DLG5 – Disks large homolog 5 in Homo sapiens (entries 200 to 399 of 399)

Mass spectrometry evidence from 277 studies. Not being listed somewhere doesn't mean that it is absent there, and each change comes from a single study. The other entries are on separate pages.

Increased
  14 days of differentiation (PBS) vs undifferentiated — human neural stem cells differentiated in culture for 14 days vs human neural stem cells in culture — 1.6x (n=3)
  ATP5F1B knockout vs wild type — human HEK293 cells — 1.7x (n=3)
  MLN4924 (2 µM, 24 h) vs DMSO — human HEK293T cells — 2.9x (n=3)
  chronic heat stress 39 °C for 1 day vs 37 °C, wild type — human HEK293T cells — 2.4x (n=3)
  chronic heat stress 39 °C for 4 days vs 37 °C, wild type — human HEK293T cells — 2.4x (n=3)
  MG132 vs DMSO in complete medium — human HEK293T cells — 1.9x (n=4)
  MLN4924 vs DMSO in complete medium — human HEK293T cells — 2.6x (n=4)
  MLN4924 vs DMSO in cysteine-free medium — human HEK293T cells — 1.8x (n=4)
  Ngn2-induced neurons (18 days) vs hiPSCs — human hiPSC-derived Ngn2-induced neurons vs human hiPSCs — 1.9x (n=2)
  day 7 of neuronal induction vs undifferentiated iPSCs — human iPSC-derived cells carrying doxycycline-inducible NGN2, cultured feeder-free — 2x (n=3)
  day 14 of neuronal induction vs undifferentiated iPSCs — human iPSC-derived cells carrying doxycycline-inducible NGN2, cultured feeder-free — 1.6x (n=3)
  day 14 of neuronal differentiation vs undifferentiated iPSCs — human KOLF2.1J iPSCs differentiated into neurons in culture — 1.6x (n=5)
  day 21 of neuronal differentiation vs undifferentiated iPSCs — human KOLF2.1J iPSCs differentiated into neurons in culture — 1.6x (n=5)
  100 nM CG-428 (2 h) vs DMSO — human KM-12 colorectal cancer cells — 1.6x (n=3)
  ruxolitinib vs untreated, both in hypoxia (1% O2) — mitochondria isolated from human MCF-7 cells — 3x
  3 nM carfilzomib (16 h) vs DMSO — human OPM2 multiple myeloma cells — 1.8x (n=3)
  PC3 prostate cancer cells vs benign RWPE-1 cells, both in MEM — human PC3 prostate cancer cells vs human RWPE-1 benign prostate epithelial cells — 1.8x (n=3)
  day 3 vs day 0 of neuronal induction, 2D culture — human ReNcell neural stem cells differentiated into neurons — 2.2x (n=2)
  day 8 vs day 0 of neuronal induction, 2D culture — human ReNcell neural stem cells differentiated into neurons — 2.5x (n=2)
  day 18 vs day 0 of neuronal induction, 2D culture — human ReNcell neural stem cells differentiated into neurons — 2.1x (n=2)
  day 3 vs day 0 of neuronal induction, 3D culture — human ReNcell neural stem cells differentiated into neurons — 2x (n=2); this study has 2 more such comparisons
  FT671 vs DMSO, undifferentiated — human SH-SY5Y neuroblastoma cells — 2.2x (n=3)
  retinoic acid then retinoic acid plus TPA in 10% FBS for 6 days vs undifferentiated — human SH-SY5Y neuroblastoma cells — 3.5x (n=3)
  retinoic acid then retinoic acid plus TPA in 3% FBS for 6 days vs undifferentiated — human SH-SY5Y neuroblastoma cells — 1.8x (n=3)
  MPP8 knockout vs non-targeting control — human SK-N-BE2 neuroblastoma cells expressing Cas9 — quantified only in MPP8 knockout (n=3)
  500 nM decitabine vs untreated — human SKOV3-IP1 ovarian cancer cells — 1.7x (n=3)

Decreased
  22Rv1 prostate cancer cells vs benign RWPE-1 cells, both in MEM — human 22Rv1 prostate cancer cells vs human RWPE-1 benign prostate epithelial cells — 1.8x (n=3)
  Torin plus CK2 inhibitor vs Torin alone — cultured human cells (FamC set) — 1.3x (n=4)
  invasive carcinoma vs FOXJ1-negative epithelium — laser-microdissected epithelial cells from human fallopian tube lesions and high-grade serous carcinoma — 1.6x (n=6)
  5 µM FRB44 vs untreated — patient-derived GNS166 glioma stem cells cultured as adherent neural stem cell cultures — 1.8x (n=4)
  5 µM FRB56 vs untreated — patient-derived GNS166 glioma stem cells cultured as adherent neural stem cell cultures — 2.2x (n=4)
  L444P GCase overexpression vs empty vector — human Flp-In T-REx HEK293 cells inducibly expressing V5-FLAG-tagged GCase or empty vector — 1.4x (n=2)
  BI03058451 (1 µM, 24 h) vs DMSO — human HEK293 cells — 1.4x (n=3)
  cycloheximide (100 µg/ml, 24 h) vs DMSO — human HEK293 cells — 1.3x (n=3)
  CC-885 (1 µM, 24 h) vs DMSO — human HEK293 cells — 1.3x (n=3)
  chronic heat stress 39 °C for 1 day vs 37 °C, Hsp90β knockout — human HEK293T cells — 1.8x (n=3)
  narciclasine (24 h) vs DMSO — human HMC3 microglial cells — 2.3x (n=3)
  Torin2 (24 h) vs DMSO — human HMC3 microglial cells — 3.8x (n=3)
  induced hepatocytes vs iPSCs, both control — induced hepatocytes differentiated from human iPSCs in culture vs human induced pluripotent stem cells — 2x (n=5)
  day 1 vs day 0 of neuronal differentiation — H9 human embryonic stem cells differentiating into induced neurons by NGN2 induction — 1.5x (n=2)
  day 2 vs day 0 of neuronal differentiation — H9 human embryonic stem cells differentiating into induced neurons by NGN2 induction — 1.4x (n=2)
  day 4 vs day 0 of neuronal differentiation — H9 human embryonic stem cells differentiating into induced neurons by NGN2 induction — 1.6x (n=2)
  day 6 vs day 0 of neuronal differentiation — H9 human embryonic stem cells differentiating into induced neurons by NGN2 induction — 1.5x (n=2); this study has 3 more such comparisons
  iPSC 201B7 vs parental dermal fibroblasts — human induced pluripotent stem cells 201B7 vs human dermal fibroblasts HDF1388 in culture — 2.5x (n=3)
  JC polyomavirus infection (day 28) vs mock infection — small extracellular vesicles from the supernatant of human iPSC-derived astrocytes — 2.7x (n=4)
  day 60 vs day 5 of maturation, wild type — human iPSC-derived cardiomyocytes — quantified only in WT day 5 (n=3)
  day 3 of neuronal differentiation vs undifferentiated iPSCs — human KOLF2.1J iPSCs differentiated into neurons in culture — 2.2x (n=5)
  day 4 of differentiation vs day 0 iPSCs — human Ff-I01 iPSCs differentiated into hepatocyte-like cells in 2D culture — 1.6x (n=2)
  differentiation day 3 (72 h) vs proliferating myoblasts (day -1) — immortalized human KM155C25 skeletal muscle satellite cells — 1.3x (n=3)
  differentiation day 4 (96 h) vs proliferating myoblasts (day -1) — immortalized human KM155C25 skeletal muscle satellite cells — 1.4x (n=3)
  transformed M1B26 cells vs MCF10A cells — FACS-sorted green-labelled human M1B26 cells (transformed MCF10A derivative) vs FACS-sorted red-labelled human MCF10A breast epithelial cells — 1.6x (n=5)
  TGF-β1 (10 days) vs untreated — human MCF10A cells — 1.4x (n=2)
  co-culture with neural progenitor cells vs spheroids alone — human MCF-7 breast cancer cells FACS-sorted from 3D spheroids — 1.4x (n=4)
  long-term estrogen-deprived (LTED) vs parental, both serum-starved and unstimulated — human MCF7 breast cancer cells — 2.1x (n=3)
  tamoxifen-resistant (TAMR) vs parental, both serum-starved and unstimulated — human MCF7 breast cancer cells — 2.2x (n=3)
  tamoxifen-resistant (TAMR) cells with 4-hydroxytamoxifen vs parental cells in normal medium — human MCF7 breast cancer cells — 1.8x (n=3)
  day 120 vs day 40 in hSYN1::dTomato+ neurons — hSYN1::dTomato-positive cells FACS-sorted from telencephalic organoids grown from human H9 dual reporter stem cells — 1.5x (n=3)
  wheldone (1 µM, 24 h) vs DMSO — human OV231 ovarian cancer cells — 1.6x (n=3)
  5 uM brequinar (7 days) vs DMSO — human PaTu-8902 pancreatic cancer cells — 2.2x (n=3)
  10 µM TBBPA vs DMSO (8 days) — in vitro differentiated human SGBS adipocytes — 1.8x (n=4)
  differentiation for 10 days vs undifferentiated, wild type — human SH-SY5Y neuroblastoma cells — 1.6x (n=3)
  SW620 vs SW480 cells — human SW620 colorectal adenocarcinoma cells vs human SW480 colorectal adenocarcinoma cells — 1.3x (n=3)
  MVA infection (12 h) vs mock-infected (12 h) — PMA-differentiated human THP-1 macrophages — 1.5x (n=2)
  MVA infection with cytosine arabinoside (12 h) vs mock-infected (12 h) — PMA-differentiated human THP-1 macrophages — 1.6x (n=2)
  CPSF6 knockdown vs non-silencing control, both at 32 °C — human U-2 OS osteosarcoma cells — quantified only in control 32 °C (n=4)
  TBXT-inhibiting DARPin D4 vs control DARPin E3_5, both with non-targeting sgRNA — human UM-Chor1 chordoma cells expressing Cas9 — 1.6x (n=3)
  TBXT-inhibiting DARPin D4 vs control DARPin E3_5, both with IGFBP3 knockout — human UM-Chor1 chordoma cells expressing Cas9 — 1.7x (n=3)

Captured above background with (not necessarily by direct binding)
  HA-SARS-CoV ORF9b pull-down vs control pull-down — anti-HA pull-downs from human A549 cells expressing HA-tagged viral proteins — 3x (n=4)
  biotin vs no biotin in MyrPalm-BirA* cells — streptavidin pull-downs from human cells expressing MyrPalm-BirA* — quantified only in MyrPalm plus biotin (n=4)
  MyrPalm-BirA* with biotin vs non-targeted BirA* — streptavidin pull-downs from human cells expressing MyrPalm-BirA* vs streptavidin pull-downs from human cells expressing BirA* — quantified only in MyrPalm plus biotin (n=3)
  RAF1 catalytic domain-TurboID vs GFP-TurboID, both in full medium — streptavidin pull-downs of biotinylated proteins from human cells with doxycycline-inducible TurboID fusions — 3.2x (n=3)
  PIH1D1 BioID vs EGFP BioID, with FBS — streptavidin pull-downs of BioID-labelled proteins from human Flp-In T-REx 293 cells — 2.3x (n=3)
  AXL-BirA-HA pull-down vs BirA-HA alone, both not stimulated — BioID streptavidin pull-downs from human HEK293 cells — quantified only in AXL bait (n=3)
  AXL-BirA-HA pull-down vs BirA-HA alone, both stimulated with GAS6 — BioID streptavidin pull-downs from human HEK293 cells — quantified only in AXL bait GAS6 (n=3)
  PSMA4-miniTurbo pull-down vs miniTurbo-only control pull-down, both untreated — streptavidin pull-downs of biotinylated proteins from human HEK293 (Flp-In T-REx) cells expressing PSMA4-miniTurbo vs streptavidin pull-downs of biotinylated proteins from human HEK293 (Flp-In T-REx) cells expressing miniTurbo alone — 2.6x (n=4)
  anti-CCT3 IP vs mock IgG IP, cytoplasmic fraction — pull-downs from the cytoplasmic fraction of DSP-crosslinked human HEK293-F cells — quantified only in cytoplasm CCT3 (n=4)
  miniTurbo-CSNK1G1 (30 min biotin) vs miniTurbo-V5 alone (60 min biotin) — streptavidin pull-downs from human HEK293T cells — quantified only in CK1γ1 bait (n=3)
  miniTurbo-CSNK1G2 (30 min biotin) vs miniTurbo-V5 alone (60 min biotin) — streptavidin pull-downs from human HEK293T cells — quantified only in CK1γ2 bait (n=3)
  miniTurbo-CSNK1G3 (30 min biotin) vs miniTurbo-V5 alone (60 min biotin) — streptavidin pull-downs from human HEK293T cells — quantified only in CK1γ3 bait (n=3)
  PRICKLE2 miniTurboID vs miniTurboID alone — streptavidin pull-downs of biotinylated proteins from human HEK293 T-REx cells expressing miniTurboID-V5 — 5.1x (n=5)
  PRICKLE3 miniTurboID vs miniTurboID alone — streptavidin pull-downs of biotinylated proteins from human HEK293 T-REx cells expressing miniTurboID-V5 — 14x (n=5)
  BirA-alpha-catenin pull-down vs BirA empty vector — streptavidin pull-downs from human HLF hepatocellular carcinoma cells expressing doxycycline-induced BirA-tagged proteins — quantified only in BirA-CTNNA1 (n=3)
  GFP-WDFY2 pull-down vs GFP alone — GFP-Trap pull-downs from human hTERT-RPE1 cells stably expressing GFP-WDFY2 vs GFP-Trap pull-downs from human hTERT-RPE1 cells stably expressing GFP — quantified only in GFP-WDFY2 (n=3)
  anti-AAK1 IP from wild-type vs AAK1 knockout cells — anti-AAK1 immunoprecipitates from human hTERT RPE1 cells — 5.4x (n=4)
  AXL-BirA-HA pull-down vs BirA-HA alone, both not stimulated — BioID streptavidin pull-downs from human LN229 glioblastoma cells — quantified only in AXL bait (n=3)
  BirA-TAZ pull-down vs BirA empty — streptavidin BioID pull-downs from human LX-2 hepatic stellate cells — quantified only in BirA-TAZ (n=3)
  TYK2-TurboID vs TurboID-GFP-NES, no IFN-α2 — streptavidin pull-downs of biotinylated proteins from human MRC-5/hTERT lung fibroblasts expressing TurboID fusions — 4.6x (n=3)
  TYK2-TurboID vs TurboID-GFP-NES, both with IFN-α2 for 20 min — streptavidin pull-downs of biotinylated proteins from human MRC-5/hTERT lung fibroblasts expressing TurboID fusions — 4.9x (n=3)
  TYK2-TurboID vs TurboID-GFP-NES, both with IFN-α2 for 120 min — streptavidin pull-downs of biotinylated proteins from human MRC-5/hTERT lung fibroblasts expressing TurboID fusions — 4.2x (n=3)
  MFN2 pull-down vs IgG control pull-down, in wild-type cells — anti-MFN2 immunoprecipitations from human MShef11 embryonic stem cells vs anti-IgG control immunoprecipitations from human MShef11 embryonic stem cells — 2.1x (n=3)
  BirA*-KRasG12V pull-down vs BirA* alone, cells on plastic dishes — streptavidin pull-downs from a human pancreatic cell line (KP4, Suit-2 or h6c7) expressing BirA* constructs — 2.8x (n=3)

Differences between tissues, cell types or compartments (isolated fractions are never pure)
  late vs early endosomes, infected without amphotericin B — Homo sapiens A549 cells — 3.7x lower (n=3)
  immune-enriched vs tumor-enriched cellular neighborhood — archival FFPE triple-negative breast cancer tissue, laser-microdissected cellular neighborhoods — 2x lower (n=4)
  fibroblasts vs iPSCs — Homo sapiens — 1.4x higher (n=3)
  foreskin fibroblasts vs H9 embryonic stem cells — Homo sapiens — 1.3x higher (n=3)
  HT-29 cells vs iPSCs — Homo sapiens — 1.6x lower (n=3)
  RKO cells vs iPSCs — Homo sapiens — 1.7x lower (n=3)

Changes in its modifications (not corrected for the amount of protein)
  S1000 phosphorylation (Q8TDM6): CT45 siRNA vs control siRNA, untreated — human 59M ovarian cancer cells — 2.4x higher (n=4)
  S1000 phosphorylation (Q8TDM6): CT45 siRNA vs control siRNA, carboplatin — human 59M ovarian cancer cells — 1.7x higher (n=4)
  S1000 phosphorylation (Q8TDM6): 10% serum (10 min) vs untreated — human HaCaT cells — 1.9x lower (n=4)
  S1000 phosphorylation (Q8TDM6): glucagon vs vehicle — human hepatocellular carcinoma cells, phosphopeptide-enriched — 1.9x lower (n=4)
  S1000 phosphorylation (Q8TDM6): 10% serum (10 min) vs untreated — human ML-1 cells — 2.1x lower (n=4)
  S1000 phosphorylation (Q8TDM6): DYRK1A(WT)-SFB overexpression vs parental — human RPE-1 retinal pigment epithelial cells — 1.7x lower (n=4)
  S1000 phosphorylation (Q8TDM6): kinase-dead DYRK1A(K188R)-SFB vs wild-type DYRK1A-SFB overexpression — human RPE-1 retinal pigment epithelial cells — 2x higher (n=4)
  S1000 phosphorylation (Q8TDM6): 8 days vs 0 min of differentiation — human pluripotent stem cells differentiating into cerebral organoids — 1.5x higher (n=4)
  S1000 phosphorylation (Q8TDM6): LB-100 (4 µM, 12 h) vs untreated — human SW-480 colorectal adenocarcinoma cells — 2.3x lower (n=4)
  S1000 phosphorylation (Q8TDM6): 10 µM ALGERNON (72 h) vs untreated — human U251 glioblastoma cells — 1.6x lower (n=4)
  S1021 phosphorylation (Q8TDM6): differentiated adipocytes (solvent) vs preadipocytes — differentiated human SGBS adipocytes at day 12 vs human SGBS preadipocytes — quantified only in solvent (n=4)
  S1064 phosphorylation (Q8TDM6): 10% serum (10 min) vs untreated — human ML-1 cells — 1.6x lower (n=4)
  S1075 phosphorylation (Q8TDM6): 10% serum (10 min) vs untreated — human cardiac myocytes (HCM) in culture — 33x higher (n=4)
  S1075 phosphorylation (Q8TDM6): 10% serum (10 min) vs untreated — human DLD-1 cells — 24x higher (n=4)
  S1075 phosphorylation (Q8TDM6): 10% serum (10 min) vs untreated — human HaCaT cells — 45x higher (n=4)
  S1075 phosphorylation (Q8TDM6): Salmonella infection (30 min) vs uninfected — human HCT116 cells — 1.6x higher (n=3)
  S1075 phosphorylation (Q8TDM6): 10% serum (10 min) vs untreated — human ML-1 cells — 7.4x higher (n=4)
  S1093 phosphorylation (Q8TDM6): DYRK1B-SFB overexpression (doxycycline, 36 h) vs DYRK1B control line — human RPE1 epithelial cells — 2.5x lower (n=2)
  S1115 phosphorylation (Q8TDM6): 10% serum (10 min) vs untreated — human cardiac myocytes (HCM) in culture — 1.5x higher (n=4)
  S1115 phosphorylation (Q8TDM6): 10% serum (10 min) vs untreated — human ML-1 cells — 1.6x higher (n=4)
  S1115 phosphorylation (Q8TDM6): 8 days vs 0 min of differentiation — human pluripotent stem cells differentiating into cerebral organoids — 1.5x higher (n=4)
  S1118 phosphorylation (Q8TDM6): 10% serum (10 min) vs untreated — human ML-1 cells — 45x lower (n=4)
  S1146 phosphorylation (Q8TDM6): 10% serum (10 min) vs untreated — human DLD-1 cells — 2.3x higher (n=4)
  S1209 phosphorylation (Q8TDM6): USP7 inhibitor (2 h) vs untreated — human retinal pigment epithelial cells — 1.4x lower (n=3)
  S1209 phosphorylation (Q8TDM6): USP7 inhibitor (4 h) vs untreated — human retinal pigment epithelial cells — 1.4x lower (n=2)
  S1209 phosphorylation (Q8TDM6): DYRK1B-SFB overexpression (doxycycline, 36 h) vs DYRK1B control line — human RPE1 epithelial cells — 1.4x lower (n=2)
  S1209 phosphorylation (Q8TDM6): differentiated adipocytes (solvent) vs preadipocytes — differentiated human SGBS adipocytes at day 12 vs human SGBS preadipocytes — quantified only in preadipocytes (n=4)
  S1209 phosphorylation (Q8TDM6): 10 µM ALGERNON (72 h) vs untreated — human U251 glioblastoma cells — 1.5x lower (n=4)
  S1252 phosphorylation (Q8TDM6): 10% serum (10 min) vs untreated — human HaCaT cells — 27x lower (n=4)
  S1254 phosphorylation (Q8TDM6): 8 days vs 0 min of differentiation — human pluripotent stem cells differentiating into cerebral organoids — 1.4x higher (n=4)
  S1254 phosphorylation (Q8TDM6): 10 µM ALGERNON (72 h) vs untreated — human U251 glioblastoma cells — 1.7x lower (n=4)
  S1263 phosphorylation (Q8TDM6): PIM3 overexpression vs control — human liver cancer cells — 1.8x higher (n=3)
  S1263 phosphorylation (Q8TDM6): 2 µM rosiglitazone vs solvent control — differentiated human SGBS adipocytes at day 12 — 1.6x lower (n=4)
  S1263 phosphorylation (Q8TDM6): differentiated adipocytes (solvent) vs preadipocytes — differentiated human SGBS adipocytes at day 12 vs human SGBS preadipocytes — 3.5x lower (n=4)
  S1265 phosphorylation (Q8TDM6): 8 days vs 0 min of differentiation — human pluripotent stem cells differentiating into cerebral organoids — 1.4x higher (n=4)
  S1305 phosphorylation (Q8TDM6): 10% serum (10 min) vs untreated — human HaCaT cells — 26x higher (n=4)
  S1305 phosphorylation (Q8TDM6): 10% serum (10 min) vs untreated — human ML-1 cells — 3.1x higher (n=4)
  S1334 phosphorylation (Q8TDM6): 10% serum (10 min) vs untreated — human cardiac myocytes (HCM) in culture — 1.7x lower (n=4)
  S1334 phosphorylation (Q8TDM6): DYRK1B-SFB overexpression (doxycycline, 36 h) vs DYRK1B control line — human RPE1 epithelial cells — 1.8x higher (n=2)
  S1334 phosphorylation (Q8TDM6): DYRK1A(WT)-SFB overexpression vs parental — human RPE-1 retinal pigment epithelial cells — 1.3x higher (n=4)
  S1334 phosphorylation (Q8TDM6): kinase-dead DYRK1A(K188R)-SFB vs wild-type DYRK1A-SFB overexpression — human RPE-1 retinal pigment epithelial cells — 1.4x lower (n=4)
  S1666 phosphorylation (Q8TDM6): 10% serum (10 min) vs untreated — human DLD-1 cells — 1.5x higher (n=4)
  S1666 phosphorylation (Q8TDM6): 10% serum (10 min) vs untreated — human HaCaT cells — 2.2x higher (n=4)
  S1666 phosphorylation (Q8TDM6): Salmonella infection (30 min) vs uninfected — human HCT116 cells — 1.7x higher (n=3)
  S1666 phosphorylation (Q8TDM6): vvDD-IL2 vaccinia virus infection vs mock — human PANC-1 pancreatic carcinoma cells — 1.6x lower (n=4)
  S1666 phosphorylation (Q8TDM6): 2 µM rosiglitazone vs solvent control — differentiated human SGBS adipocytes at day 12 — 2x higher (n=4)
  S1666 phosphorylation (Q8TDM6): 1 day vs 0 min of differentiation — human pluripotent stem cells differentiating into cerebral organoids — 1.5x higher (n=4)
  S1666 phosphorylation (Q8TDM6): 4 days vs 0 min of differentiation — human pluripotent stem cells differentiating into cerebral organoids — 1.9x higher (n=4)
  S1666 phosphorylation (Q8TDM6): 8 days vs 0 min of differentiation — human pluripotent stem cells differentiating into cerebral organoids — 3.4x higher (n=4)
  S1795 phosphorylation (Q8TDM6): USP7 inhibitor (2 h) vs untreated — human retinal pigment epithelial cells — 1.8x lower (n=3)
  S1795 phosphorylation (Q8TDM6): USP7 inhibitor (4 h) vs untreated — human retinal pigment epithelial cells — 2.2x lower (n=2)
  S1795 phosphorylation (Q8TDM6): DYRK1B-SFB overexpression (doxycycline, 36 h) vs DYRK1B control line — human RPE1 epithelial cells — 2.3x lower (n=2)
  S1795 phosphorylation (Q8TDM6): 4 days vs 0 min of differentiation — human pluripotent stem cells differentiating into cerebral organoids — 1.6x higher (n=4)
  S1795 phosphorylation (Q8TDM6): 8 days vs 0 min of differentiation — human pluripotent stem cells differentiating into cerebral organoids — 1.8x higher (n=4)
  S264 phosphorylation (Q8TDM6): long-term estrogen-deprived (LTED) vs parental, both serum-starved and unstimulated — human MCF7 breast cancer cells — 5x lower (n=3)
  S264 phosphorylation (Q8TDM6): tamoxifen-resistant (TAMR) vs parental, both serum-starved and unstimulated — human MCF7 breast cancer cells — 10x lower (n=3)
  S264 phosphorylation (Q8TDM6): vvDD-IL2 vaccinia virus infection vs mock — human PANC-1 pancreatic carcinoma cells — 1.7x lower (n=4)
  S264 phosphorylation (Q8TDM6): kinase-dead DYRK1A(K188R)-SFB vs wild-type DYRK1A-SFB overexpression — human RPE-1 retinal pigment epithelial cells — 1.4x lower (n=4)
  S264 phosphorylation (Q8TDM6): 8 days vs 0 min of differentiation — human pluripotent stem cells differentiating into cerebral organoids — 2.2x higher (n=4)
  S264 phosphorylation (Q8TDM6): LB-100 (4 µM, 12 h) vs untreated — human SW-480 colorectal adenocarcinoma cells — 2.8x lower (n=4)
  S295 phosphorylation (Q8TDM6): long-term estrogen-deprived (LTED) vs parental, both serum-starved and unstimulated — human MCF7 breast cancer cells — 4.3x lower (n=3)
  S295 phosphorylation (Q8TDM6): 8 days vs 0 min of differentiation — human pluripotent stem cells differentiating into cerebral organoids — 1.6x higher (n=4)
  S803 phosphorylation (Q8TDM6): kinase-dead DYRK1A(K188R)-SFB vs wild-type DYRK1A-SFB overexpression — human RPE-1 retinal pigment epithelial cells — 1.4x lower (n=4)
  S841 phosphorylation (Q8TDM6): 10% serum (10 min) vs untreated — human HaCaT cells — 1.6x lower (n=4)
  S864 phosphorylation (Q8TDM6): 10% serum (10 min) vs untreated — human cardiac myocytes (HCM) in culture — 2.4x lower (n=4)
  S864 phosphorylation (Q8TDM6): 10% serum (10 min) vs untreated — human HaCaT cells — 2.4x lower (n=4)
  S864 phosphorylation (Q8TDM6): 10% serum (10 min) vs untreated — human ML-1 cells — 1.7x lower (n=4)
  S888 phosphorylation (Q8TDM6): 10% serum (10 min) vs untreated — human ML-1 cells — 33x lower (n=4)
  S900 phosphorylation (Q8TDM6): USP7 inhibitor (4 h) vs untreated — human retinal pigment epithelial cells — 1.4x lower (n=2)
  S932 phosphorylation (Q8TDM6): 10% serum (10 min) vs untreated — human BT-474 cells — 4.4x lower (n=4)
  S932 phosphorylation (Q8TDM6): 10% serum (10 min) vs untreated — human HaCaT cells — 2.1x lower (n=4)
  S932 phosphorylation (Q8TDM6): 10% serum (10 min) vs untreated — human ML-1 cells — 3.2x lower (n=4)
  S962 phosphorylation (Q8TDM6): 10% serum (10 min) vs untreated — human BT-474 cells — 8.7x higher (n=4)
  S972 phosphorylation (Q8TDM6): 10% serum (10 min) vs untreated — human cardiac myocytes (HCM) in culture — 2.1x lower (n=4)
  S972 phosphorylation (Q8TDM6): glucagon vs vehicle — human hepatocellular carcinoma cells, phosphopeptide-enriched — 9.4x higher (n=4)
  S972 phosphorylation (Q8TDM6): USP7 inhibitor (2 h) vs untreated — human retinal pigment epithelial cells — 1.5x higher (n=3)
  S972 phosphorylation (Q8TDM6): USP7 inhibitor (4 h) vs untreated — human retinal pigment epithelial cells — 1.6x higher (n=2)
  S972 phosphorylation (Q8TDM6): okadaic acid vs untreated — human retinal pigment epithelial cells — 1.4x higher (n=3)
  S972 phosphorylation (Q8TDM6): DYRK1B-SFB overexpression (doxycycline, 36 h) vs DYRK1B control line — human RPE1 epithelial cells — 2.8x higher (n=2)
  S972 phosphorylation (Q8TDM6): kinase-dead DYRK1A(K188R)-SFB vs wild-type DYRK1A-SFB overexpression — human RPE-1 retinal pigment epithelial cells — 2.1x higher (n=4)
  T1011 phosphorylation (Q8TDM6): tamoxifen-resistant (TAMR) vs parental, both serum-starved and unstimulated — human MCF7 breast cancer cells — 5.2x lower (n=3)
  T1011 phosphorylation (Q8TDM6): vvDD-IL2 vaccinia virus infection vs mock — human PANC-1 pancreatic carcinoma cells — 1.3x lower (n=4)
  T1011 phosphorylation (Q8TDM6): okadaic acid vs untreated — human retinal pigment epithelial cells — 1.4x lower (n=3)
  T1011 phosphorylation (Q8TDM6): differentiated adipocytes (solvent) vs preadipocytes — differentiated human SGBS adipocytes at day 12 vs human SGBS preadipocytes — quantified only in preadipocytes (n=4)
  T1183 phosphorylation (Q8TDM6): 10% serum (10 min) vs untreated — human DLD-1 cells — 1.5x lower (n=4)
  T1183 phosphorylation (Q8TDM6): 10% serum (10 min) vs untreated — human HaCaT cells — 1.8x lower (n=4)
  T1301 phosphorylation (Q8TDM6): 10% serum (10 min) vs untreated — human HaCaT cells — 47x higher (n=4)
  T1301 phosphorylation (Q8TDM6): 10% serum (10 min) vs untreated — human ML-1 cells — 3.2x higher (n=4)
  T1479 phosphorylation (Q8TDM6): 10% serum (10 min) vs untreated — human cardiac myocytes (HCM) in culture — 2.3x higher (n=4)
  T1479 phosphorylation (Q8TDM6): 10% serum (10 min) vs untreated — human DLD-1 cells — 1.7x higher (n=4)
  T718 phosphorylation (Q8TDM6): USP7 inhibitor (2 h) vs untreated — human retinal pigment epithelial cells — 2x higher (n=3)
  T718 phosphorylation (Q8TDM6): USP7 inhibitor (4 h) vs untreated — human retinal pigment epithelial cells — 2.7x higher (n=2)
  T946 phosphorylation (Q8TDM6): hypoxia and glucose deprivation vs normoxia and glucose-replete — human 5637 bladder cancer cells — 1.9x lower (n=3)
  T946 phosphorylation (Q8TDM6): 10% serum (10 min) vs untreated — human ML-1 cells — 2.6x lower (n=4)
  T946 phosphorylation (Q8TDM6): 8 days vs 0 min of differentiation — human pluripotent stem cells differentiating into cerebral organoids — 1.3x higher (n=4)
  T984 phosphorylation (Q8TDM6): CT45 siRNA vs control siRNA, untreated — human 59M ovarian cancer cells — 2.4x higher (n=4)
  T984 phosphorylation (Q8TDM6): CT45 siRNA vs control siRNA, carboplatin — human 59M ovarian cancer cells — 1.9x higher (n=4)
  T984 phosphorylation (Q8TDM6): 10% serum (10 min) vs untreated — human cardiac myocytes (HCM) in culture — 4.1x lower (n=4)
  T984 phosphorylation (Q8TDM6): 10% serum (10 min) vs untreated — human DLD-1 cells — 2.9x lower (n=4)
  T984 phosphorylation (Q8TDM6): 10% serum (10 min) vs untreated — human HaCaT cells — 6.3x lower (n=4)
  T984 phosphorylation (Q8TDM6): vvDD-IL2 vaccinia virus infection vs mock — human PANC-1 pancreatic carcinoma cells — 1.5x lower (n=4)
  T984 phosphorylation (Q8TDM6): 10 µM ALGERNON (72 h) vs untreated — human U251 glioblastoma cells — 1.7x lower (n=4)
  Y990 phosphorylation (Q8TDM6): 10% serum (10 min) vs untreated — human DLD-1 cells — 6.8x higher (n=4)